**Cavia porcellus Lipase maturation factor (LMF2) [H0V6F0]**

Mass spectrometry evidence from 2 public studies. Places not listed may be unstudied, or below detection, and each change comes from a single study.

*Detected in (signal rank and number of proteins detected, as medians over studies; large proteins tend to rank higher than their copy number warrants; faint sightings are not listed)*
• choroid: rank 2800 of 6700 (1 study)
• sclera: rank 3200 of 6100 (1 study)

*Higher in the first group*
• left ventricle free wall of guinea pig hearts | aortic constriction plus isoproterenol heart failure vs sham control | 1.8-fold (n=4)